Mus musculus Zinc transporter 6 (Slc30a6)

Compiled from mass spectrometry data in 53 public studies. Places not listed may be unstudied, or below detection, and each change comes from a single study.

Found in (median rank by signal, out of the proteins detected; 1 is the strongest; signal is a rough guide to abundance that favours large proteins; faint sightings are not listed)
• Hepa 1-6 cells — #2400 of 7800 (1 study)
• γδT17 cells — #2800 of 6100 (1 study)
• striatum — #3500 of 7800 (1 study)
• MIN6 cells — #3600 of 8300 (1 study)
• Paneth cells (Mus musculus with Salmonella enterica) — #2800 of 4600 (1 study)
• pancreatic islets — #3800 of 8500 (2 studies, 3700 to 3900)
• BMA3.1A7 cells — #3300 of 5500 (1 study)
• Paneth cells — #3000 of 4600 (1 study)
• pancreas — #4100 of 7400 (2 studies, 3800 to 4300)
• primary neurons — #4600 of 9200 (1 study)
• large intestine — #4100 of 7300 (1 study)
• cytotoxic T cells — #4000 of 6600 (1 study)
• cerebral cortex — #4200 of 7100 (2 studies, 3400 to 4900)
• blood myeloid cells — #3900 of 6000 (1 study)
• hippocampus — #4100 of 6600 (1 study)
• microglia — #4400 of 7200 (4 studies, 290 to 5100)
• liver — #4900 of 8300 (6 studies, 1900 to 5400)
• cultured microglia — #4600 of 7000 (1 study)
• colon epithelial cells — #4700 of 7300 (2 studies, 4200 to 5100)
• gonadal adipose tissue — #4400 of 6400 (1 study)
• BV-2 cells — #4900 of 8100 (1 study)
• bone marrow-derived macrophages — #4700 of 7200 (2 studies, 4300 to 5200)
• jejunum — #4900 of 7600 (2 studies, 3300 to 6400)
• IMG microglial cells — #4900 of 7700 (2 studies, 4200 to 5700)
• hepatoma cells — #5200 of 8600 (1 study)
• cerebellum — #4600 of 6500 (2 studies, 4200 to 4900)
• kidney — #5100 of 8200 (3 studies, 5100 to 5600)
• intestinal epithelial cells — #4800 of 7300 (1 study)
• spinal cord macrophages — #5200 of 8400 (1 study)
• brain endothelial cells — #4900 of 7200 (1 study)
• stomach — #4900 of 7100 (1 study)
• pancreatic cancer cells — #5000 of 7100 (1 study)
• hippocampal neurons — #5400 of 8000 (1 study)
• visceral adipose tissue — #5800 of 8700 (1 study)
• embryonic fibroblasts — #5800 of 8600 (2 studies, 5600 to 5900)
• subcutaneous adipose tissue — #5900 of 8700 (1 study)
• glomeruli — #6400 of 9700 (1 study)
• brain — #7000 of 11000 (1 study)

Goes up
• primary B cells from mouse lymph nodes; activated vs naive: 2.4x (n=3)
• B cells purified from lymph nodes of adult C57BL/6 mice; anti-IgM + IL-4 (40 h) vs naive: 1.5x (n=3)
• primary CD4+ T cells from mice transduced with an empty vector; CD3/CD28 activation for 24 h vs non-stimulated, empty vector: 1.6x (n=4)
• primary CD4+ T cells from mice transduced with an empty vector; CD3/CD28 activation for 48 h vs non-stimulated, empty vector: 2x (n=4)
• liver of adult male CD2F1 mice; C26 tumour-bearing cachexia vs PBS control, both vehicle-treated: quantified only in cachexia vehicle (n=4)
• CD11b-positive microglia isolated from cerebrum of mice; APP NL-G-F knock-in vs wild type, 12 months old: 3x (n=3)
• pancreatic islets of female mice; beta-cell Vps41 knockout vs floxed control: 1.8x (n=3)
• sorted male germ cells from mouse testis; early diplotene vs late pachytene spermatocytes: 1.6x (n=3)

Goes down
• sorted male germ cells from mouse testis; round spermatids vs late diplotene spermatocytes: 1.6x (n=3)

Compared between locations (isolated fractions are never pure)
• extracellular vesicles from mouse 4T1 breast cancer cells; MoVes vs small EVs: 4.5x higher (n=3)
• extracellular vesicles from mouse 4T1 breast cancer cells; MoVes vs large EVs: 5.4x higher (n=3)
• Mus musculus; liver vs brain: 1.9x higher (n=2)

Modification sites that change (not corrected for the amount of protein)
• S382 phosphorylation (Q8BJM5): 3T3-L1 adipocytes differentiated in culture from fibroblasts; BCNU and auranofin (2 h) vs untreated, both stimulated with insulin: 1.8x higher (n=4)
• S382 phosphorylation (Q8BJM5): mouse 3T3-L1 adipocytes differentiated in culture; insulin (100 nM, 10 min) vs no insulin, in control cells: 2.1x higher (n=6)
• S382 phosphorylation (Q8BJM5): mouse 3T3-L1 adipocytes differentiated in culture; insulin (100 nM, 10 min) vs no insulin, in dexamethasone-treated cells: 2x higher (n=4)
• S382 phosphorylation (Q8BJM5): mouse 3T3-L1 adipocytes differentiated in culture; insulin (100 nM, 10 min) vs no insulin, in MPQ-treated cells: 2.2x higher (n=4)
• S382 phosphorylation (Q8BJM5): mouse 3T3-L1 adipocytes differentiated in culture; insulin (100 nM, 10 min) vs no insulin, in antimycin A-treated cells: 2x higher (n=4); this study has 3 more such comparisons